Title: Psme4 Proteasome activator complex subunit 4 in Rattus norvegicus

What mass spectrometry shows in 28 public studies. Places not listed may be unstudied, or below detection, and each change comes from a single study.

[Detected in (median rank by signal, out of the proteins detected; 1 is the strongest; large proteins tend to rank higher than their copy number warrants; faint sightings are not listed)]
- spermatids — #600 of 4200 (1 study)
- spermatocytes — #720 of 4300 (1 study)
- Sertoli cells — #1100 of 4400 (1 study)
- primitive heart tube — #1400 of 7100 (1 study)
- heart primordium — #1400 of 7200 (1 study)
- INS-1E cells — #1900 of 10000 (1 study)
- cardiomyocytes — #1300 of 4200 (2 studies, 1200 to 1300)
- PC12 cells — #1300 of 3700 (2 studies, 1100 to 1400)
- left atrium — #1600 of 5600 (1 study)
- right atrium — #1700 of 5700 (1 study)
- right ventricle — #1900 of 5300 (1 study)
- left ventricle — #2000 of 5400 (1 study)
- testis — #2000 of 4400 (2 studies, 1800 to 2100)
- cultured neuronal cells — #2400 of 6300 (1 study)
- RCS cells — #1700 of 3400 (1 study)
- prostate — #1900 of 3900 (1 study)
- heart — #2500 of 6400 (3 studies, 1500 to 4000)
- liver — #2100 of 4100 (4 studies, 620 to 3300)
- cardiac fibroblasts — #1800 of 2800 (1 study)
- INS-1 cells — #2600 of 5000 (1 study)
- NR8383 cells — #3100 of 6000 (1 study)
- trigeminal ganglion — #2800 of 4800 (1 study)
- cortical neurons — #3100 of 4700 (1 study)
- neurointermediate lobe of pituitary — #4100 of 7300 (2 studies, 2800 to 5300)
- kidney — #4400 of 7600 (2 studies, 4000 to 4800)
- spinal cord — #4700 of 7100 (1 study)

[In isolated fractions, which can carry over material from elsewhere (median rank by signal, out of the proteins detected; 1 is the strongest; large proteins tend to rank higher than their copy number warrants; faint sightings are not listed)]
- INS-1E cells, cytoplasm — #1000 of 6800 (1 study)
- L6 myoblasts, membranes — #1500 of 6200 (1 study)

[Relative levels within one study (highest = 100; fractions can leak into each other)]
- testis 100, skeletal muscle 57, lung 23, kidney 23
- fractions of INS-1E cells: cytoplasm 100, whole 38, membranes 15, nucleus 11

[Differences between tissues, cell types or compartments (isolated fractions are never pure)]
- Rattus norvegicus; cardiac fibroblasts vs cardiomyocytes: 2.1× lower (n=3)
- Rattus norvegicus INS-1E cells; cytoplasm vs total lysate: 2.1× higher (n=3)
- Rattus norvegicus INS-1E cells; membrane fraction vs total lysate: 3× lower (n=3)
- Rattus norvegicus INS-1E cells; nucleus vs total lysate: 3.5× lower (n=3)
- Rattus norvegicus; testis vs kidney: 4.2× higher (n=4)